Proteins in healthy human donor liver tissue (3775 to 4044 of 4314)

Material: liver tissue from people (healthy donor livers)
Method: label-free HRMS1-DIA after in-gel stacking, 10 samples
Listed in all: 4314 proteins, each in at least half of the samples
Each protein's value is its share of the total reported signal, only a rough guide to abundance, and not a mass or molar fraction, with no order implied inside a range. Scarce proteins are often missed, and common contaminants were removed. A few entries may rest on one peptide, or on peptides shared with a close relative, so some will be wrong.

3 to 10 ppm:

| gene | name |
| --- | --- |
| AATF | Protein AATF |
| ABCA8 | ABC-type organic anion transporter ABCA8 |
| ABCD4 | Lysosomal cobalamin transporter ABCD4 |
| ABCF2 | ATP-binding cassette sub-family F member 2 |
| ABLIM1 | Actin-binding LIM protein 1 |
| ACSM1 | Acyl-coenzyme A synthetase ACSM1, mitochondrial |
| ADISSP | Adipose-secreted signaling protein |
| AFM | Afamin |
| AGO1 | Protein argonaute-1 |
| AHSG | Alpha-2-HS-glycoprotein |
| ANK1 | Ankyrin-1 |
| ANKH | Mineralization regulator ANKH |
| ANKRD13D/ANKRD13A | Ankyrin repeat domain-containing protein 13D |
| ANKS1A | Ankyrin repeat and SAM domain-containing protein 1A |
| ANO1 | Anoctamin-1 |
| ANO6 | Anoctamin-6 |
| AP1G2 | AP-1 complex subunit gamma-like 2 |
| AP1S2 | AP-1 complex subunit sigma-2 |
| AQP11 | Aquaporin-11 |
| ARHGAP12 | Rho GTPase-activating protein 12 |
| ARHGEF40 | Rho guanine nucleotide exchange factor 40 |
| ARMC3 | Armadillo repeat-containing protein 3 |
| ARMC8 | Armadillo repeat-containing protein 8 |
| ARVCF | Splicing regulator ARVCF |
| ASPSCR1 | Tether containing UBX domain for GLUT4 |
| ATG12 | Ubiquitin-like protein ATG12 |
| B4GALNT4 | N-acetyl-beta-glucosaminyl-glycoprotein 4-beta-N-acetylgalactosaminyltransferase 1 |
| B4GALT7 | Beta-1,4-galactosyltransferase 7 |
| BABAM1 | BRISC and BRCA1-A complex member 1 |
| BAG2 | BAG family molecular chaperone regulator 2 |
| BAG5 | BAG family molecular chaperone regulator 5 |
| BCHE | Cholinesterase |
| BLNK | B-cell linker protein |
| CALCOCO2 | Calcium-binding and coiled-coil domain-containing protein 2 |
| CASP4 | Caspase-4 |
| CDK2 | Cyclin-dependent kinase 2 |
| CDK9 | Cyclin-dependent kinase 9 |
| CEBPZ | CCAAT/enhancer-binding protein zeta |
| CENPV | Centromere protein V |
| CHMP2B | Charged multivesicular body protein 2b |
| CMA1 | Chymase |
| CMTR2 | Cap-specific mRNA (nucleoside-2'-O-)-methyltransferase 2 |
| CNNM3 | Metal transporter CNNM3 |
| COLEC11 | Collectin-11 |
| COQ3 | Ubiquinone biosynthesis O-methyltransferase, mitochondrial |
| COQ8B | Atypical kinase COQ8B, mitochondrial |
| CPD | Carboxypeptidase D |
| CPN1 | Carboxypeptidase N catalytic chain |
| CPSF2 | Cleavage and polyadenylation specificity factor subunit 2 |
| CRLF3 | Cytokine receptor-like factor 3 |
| CRNKL1 | Crooked neck-like protein 1 |
| CST3 | Cystatin-C |
| DDX47 | Probable ATP-dependent RNA helicase DDX47 |
| DFFB | DNA fragmentation factor subunit beta |
| DHX16 | Pre-mRNA-splicing factor ATP-dependent RNA helicase DHX16 |
| DIO1 | Type I iodothyronine deiodinase |
| DNAJC5 | DnaJ homolog subfamily C member 5 |
| DPAGT1 | UDP-N-acetylglucosamine--dolichyl-phosphate N-acetylglucosaminephosphotransferase |
| ELAC1 | Zinc phosphodiesterase ELAC protein 1 |
| ELOVL6 | Very long chain fatty acid elongase 6 |
| ENO2 | Gamma-enolase |
| ENPP7/ENPP4 | Ectonucleotide pyrophosphatase/phosphodiesterase family member 7 |
| EPDR1 | Mammalian ependymin-related protein 1 |
| EPHB4 | Ephrin type-B receptor 4 |
| EPS15L1 | Epidermal growth factor receptor substrate 15-like 1 |
| EXOC2 | Exocyst complex component 2 |
| EXOSC9 | Exosome complex component RRP45 |
| FAM3C | Protein FAM3C |
| FBXL8 | F-box/LRR-repeat protein 8 |
| FCN2 | Ficolin-2 |
| FHL2 | Four and a half LIM domains protein 2 |
| GARIN1B | Golgi-associated RAB2 interactor protein 1B |
| GDPGP1 | GDP-D-glucose phosphorylase 1 |
| GEMIN4 | Gem-associated protein 4 |
| GMPR | GMP reductase 1 |
| GNAQ | Guanine nucleotide-binding protein G(q) subunit alpha |
| GOLGA3 | Golgin subfamily A member 3 |
| GPX7 | Glutathione peroxidase 7 |
| GRIPAP1 | GRIP1-associated protein 1 |
| GSDME | Gasdermin-E |
| GTF2F1 | General transcription factor IIF subunit 1 |
| GTF2H2/GTF2H2C | General transcription factor IIH subunit 2 |
| HEATR3 | HEAT repeat-containing protein 3 |
| HECTD3 | E3 ubiquitin-protein ligase HECTD3 |
| HELZ2 | 3'-5' exoribonuclease HELZ2 |
| HGS | Hepatocyte growth factor-regulated tyrosine kinase substrate |
| HLTF | Helicase-like transcription factor |
| HOOK3 | Protein Hook homolog 3 |
| HVCN1 | Voltage-gated hydrogen channel 1 |
| IGHV1-69D/IGHV1-3/IGHV1-69/… | Immunoglobulin heavy variable 1-69D |
| IGHV3-35 | Probable non-functional immunoglobulin heavy variable 3-35 |
| IGHV3-9/IGHV3-43D | Immunoglobulin heavy variable 3-9 |
| IGHV6-1 | Immunoglobulin heavy variable 6-1 |
| IGKV4-1 | Immunoglobulin kappa variable 4-1 |
| IKBIP | Inhibitor of nuclear factor kappa-B kinase-interacting protein |
| IPO11 | Importin-11 |
| IRF2BP2 | Interferon regulatory factor 2-binding protein 2 |
| ITGA2B | Integrin alpha-IIb |
| ITGAM | Integrin alpha-M |
| ITPK1 | Inositol-tetrakisphosphate 1-kinase |
| KCMF1 | E3 ubiquitin-protein ligase KCMF1 |
| KIAA1217 | Sickle tail protein homolog |
| KIF1B | Kinesin-like protein KIF1B |
| KIF1C | Kinesin-like protein KIF1C |
| KPNA1 | Importin subunit alpha-5 |
| LAMA5 | Laminin subunit alpha-5 |
| LIG3 | DNA ligase 3 |
| LMCD1 | LIM and cysteine-rich domains protein 1 |
| LPCAT1 | Lysophosphatidylcholine acyltransferase 1 |
| MAN1B1 | Endoplasmic reticulum mannosyl-oligosaccharide 1,2-alpha-mannosidase |
| MCM7 | DNA replication licensing factor MCM7 |
| MCUR1 | Mitochondrial calcium uniporter regulator 1 |
| MEAK7 | MTOR-associated protein MEAK7 |
| MEST | Mesoderm-specific transcript homolog protein |
| METTL13 | eEF1A lysine and N-terminal methyltransferase |
| MIF4GD | MIF4G domain-containing protein |
| MINK1 | Misshapen-like kinase 1 |
| MIOS | GATOR2 complex protein MIOS |
| MPDZ | Multiple PDZ domain protein |
| MRPL17 | Large ribosomal subunit protein bL17m |
| MRPL4 | Large ribosomal subunit protein uL4m |
| MRPL54 | Large ribosomal subunit protein mL54 |
| MRPS14 | Small ribosomal subunit protein uS14m |
| MT2A | Metallothionein-2 |
| MTR | Methionine synthase |
| MYPN | Myopalladin |
| NADK | NAD kinase |
| NBEAL1 | Neurobeachin-like protein 1 |
| NIBAN1 | Protein Niban 1 |
| NOB1 | RNA-binding protein NOB1 |
| NOC2L | Nucleolar complex protein 2 homolog |
| NSUN6 | tRNA (cytosine(72)-C(5))-methyltransferase NSUN6 |
| NUBP1 | Cytosolic Fe-S cluster assembly factor NUBP1 |
| NUDCD3 | NudC domain-containing protein 3 |
| NUDT12 | NAD-capped RNA hydrolase NUDT12 |
| NUFIP2 | FMR1-interacting protein NUFIP2 |
| NUP153 | Nuclear pore complex protein Nup153 |
| OASL | 2'-5'-oligoadenylate synthase-like protein |
| OPTN | Optineurin |
| OR4A15 | Olfactory receptor 4A15 |
| ORC4 | Origin recognition complex subunit 4 |
| PADI4 | Protein-arginine deiminase type-4 |
| PALS1 | Protein PALS1 |
| PBRM1 | Protein polybromo-1 |
| PBXIP1 | Pre-B-cell leukemia transcription factor-interacting protein 1 |
| PDLIM3 | PDZ and LIM domain protein 3 |
| PDPR | Pyruvate dehydrogenase phosphatase regulatory subunit, mitochondrial |
| PDSS1 | All trans-polyprenyl-diphosphate synthase PDSS1 |
| PGPEP1 | Pyroglutamyl-peptidase 1 |
| PIK3R4 | Phosphoinositide 3-kinase regulatory subunit 4 |
| PKN1 | Serine/threonine-protein kinase N1 |
| PLEK2 | Pleckstrin-2 |
| PLIN5 | Perilipin-5 |
| PLPP6 | Polyisoprenoid diphosphate/phosphate phosphohydrolase PLPP6 |
| PPIL4 | Peptidyl-prolyl cis-trans isomerase-like 4 |
| PPP1R12C | Protein phosphatase 1 regulatory subunit 12C |
| PPP1R21 | Protein phosphatase 1 regulatory subunit 21 |
| PPP1R3B | Protein phosphatase 1 regulatory subunit 3B |
| PPP4R1 | Serine/threonine-protein phosphatase 4 regulatory subunit 1 |
| PRKCD | Protein kinase C delta type |
| PRODH | Proline dehydrogenase 1, mitochondrial |
| PSIP1 | PC4 and SFRS1-interacting protein |
| PSTPIP2 | Proline-serine-threonine phosphatase-interacting protein 2 |
| PTPN3 | Tyrosine-protein phosphatase non-receptor type 3 |
| PTPRS | Receptor-type tyrosine-protein phosphatase S |
| PTS | 6-pyruvoyl tetrahydrobiopterin synthase |
| PXDN | Peroxidasin homolog |
| RAD21 | Double-strand-break repair protein rad21 homolog |
| RAP1GAP | Rap1 GTPase-activating protein 1 |
| RASGRF1 | Ras-specific guanine nucleotide-releasing factor 1 |
| RENBP | N-acylglucosamine 2-epimerase |
| REPS1 | RalBP1-associated Eps domain-containing protein 1 |
| RHOA | Transforming protein RhoA |
| RNFT1 | E3 ubiquitin-protein ligase RNFT1 |
| RPTOR | Regulatory-associated protein of mTOR |
| RTKN | Rhotekin |
| SF1 | Splicing factor 1 |
| SGF29 | SAGA-associated factor 29 |
| SGTA | Small glutamine-rich tetratricopeptide repeat-containing protein alpha |
| SH3D19 | SH3 domain-containing protein 19 |
| SIL1 | Nucleotide exchange factor SIL1 |
| SLC17A5 | Sialin |
| SLC20A2 | Sodium-dependent phosphate transporter 2 |
| SLC30A10 | Calcium/manganese antiporter SLC30A10 |
| SLC4A1AP | Kanadaptin |
| SLC4A2 | Anion exchange protein 2 |
| SLC6A1 | Sodium- and chloride-dependent GABA transporter 1 |
| SMIM11 | Small integral membrane protein 11 |
| SOWAHC | Ankyrin repeat domain-containing protein SOWAHC |
| SPART | Spartin |
| SPTA1 | Spectrin alpha chain, erythrocytic 1 |
| STX18 | Syntaxin-18 |
| STX7 | Syntaxin-7 |
| SVIL | Supervillin |
| TAB1 | TGF-beta-activated kinase 1 and MAP3K7-binding protein 1 |
| TAPBPL | Tapasin-related protein |
| TBL1X/TBL1Y/TBL1XR1 | F-box-like/WD repeat-containing protein TBL1X |
| TBL3 | Transducin beta-like protein 3 |
| TDRKH | Tudor and KH domain-containing protein |
| TEP1 | Telomerase protein component 1 |
| TH | Tyrosine 3-monooxygenase |
| TJP3 | Tight junction protein ZO-3 |
| TMTC3 | Protein O-mannosyl-transferase TMTC3 |
| TNFAIP2 | Tumor necrosis factor alpha-induced protein 2 |
| TOR1AIP2 | Torsin-1A-interacting protein 2 |
| TOR2A | Torsin-2A |
| TRAF2 | TNF receptor-associated factor 2 |
| TRAPPC12 | Trafficking protein particle complex subunit 12 |
| TRIM14 | Tripartite motif-containing protein 14 |
| TRIM26 | Tripartite motif-containing protein 26 |
| TRMT1 | tRNA (guanine(26)-N(2))-dimethyltransferase |
| TYK2 | Non-receptor tyrosine-protein kinase TYK2 |
| TYW5 | tRNA wybutosine-synthesizing protein 5 |
| UBE2Z | Ubiquitin-conjugating enzyme E2 Z |
| UEVLD | Ubiquitin-conjugating enzyme E2 variant 3 |
| UTP4 | U3 small nucleolar RNA-associated protein 4 homolog |
| VMP1 | Vacuole membrane protein 1 |
| VPS16 | Vacuolar protein sorting-associated protein 16 homolog |
| VSIG4 | V-set and immunoglobulin domain-containing protein 4 |
| WASHC3 | WASH complex subunit 3 |
| WBP2 | WW domain-binding protein 2 |
| WDR59 | GATOR2 complex protein WDR59 |
| XPNPEP2 | Xaa-Pro aminopeptidase 2 |
| XRCC1 | DNA repair protein XRCC1 |
| YTHDC2 | 3'-5' RNA helicase YTHDC2 |
| ZC3H14 | Zinc finger CCCH domain-containing protein 14 |
| ZFR | Zinc finger RNA-binding protein |
| ZNF622 | Cytoplasmic 60S subunit biogenesis factor ZNF622 |

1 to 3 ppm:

| gene name | protein |
| --- | --- |
| ABCD1 | ATP-binding cassette sub-family D member 1 |
| AGTRAP | Type-1 angiotensin II receptor-associated protein |
| ANAPC7 | Anaphase-promoting complex subunit 7 |
| ATP2B2 | Plasma membrane calcium-transporting ATPase 2 |
| BRAF | Serine/threonine-protein kinase B-raf |
| CBLIF | Cobalamin binding intrinsic factor |
| CNOT11 | CCR4-NOT transcription complex subunit 11 |
| COG8 | Conserved oligomeric Golgi complex subunit 8 |
| CPSF3 | Cleavage and polyadenylation specificity factor subunit 3 |
| DCAF1 | DDB1- and CUL4-associated factor 1 |
| DYNLT1 | Dynein light chain Tctex-type 1 |
| EFEMP1 | EGF-containing fibulin-like extracellular matrix protein 1 |
| EXOSC4 | Exosome complex component RRP41 |
| FHIP1B | FHF complex subunit HOOK-interacting protein 1B |
| FMNL1 | Formin-like protein 1 |
| IGKV3D-11/IGKV3-11 | Immunoglobulin kappa variable 3D-11 |
| IPO8 | Importin-8 |
| LPIN3 | Phosphatidate phosphatase LPIN3 |
| LYAR | Cell growth-regulating nucleolar protein |
| MPG | DNA-3-methyladenine glycosylase |
| NBN | Nibrin |
| NGFR | Tumor necrosis factor receptor superfamily member 16 |
| NRBP2 | Nuclear receptor-binding protein 2 |
| P0DOX2 | Immunoglobulin alpha-2 heavy chain |
| PDE4DIP | Myomegalin |
| PDP1 | [Pyruvate dehydrogenase [acetyl-transferring]]-phosphatase 1, mitochondrial |
| PLEKHF1 | Pleckstrin homology domain-containing family F member 1 |
| PLIN1 | Perilipin-1 |
| PLK4 | Serine/threonine-protein kinase PLK4 |
| POLR1A | DNA-directed RNA polymerase I subunit RPA1 |
| POLR2C | DNA-directed RNA polymerase II subunit RPB3 |
| PRIM2 | DNA primase large subunit |
| RNF126 | E3 ubiquitin-protein ligase RNF126 |
| SLC2A3 | Solute carrier family 2, facilitated glucose transporter member 3 |
| SLC38A10 | Solute carrier family 38 member 10 |
| SPACA5 | Sperm acrosome-associated protein 5 |
| SPHK2 | Sphingosine kinase 2 |
| SPTLC2 | Serine palmitoyltransferase 2 |
| TRMT61B | tRNA (adenine(58)-N(1))-methyltransferase, mitochondrial |
| USP40 | Ubiquitin carboxyl-terminal hydrolase 40 |
| YY2/YY1/ZFP42 | Transcription factor YY2 |
| ZNG1F/ZNG1C/ZNG1E/… | Zinc-regulated GTPase metalloprotein activator 1F |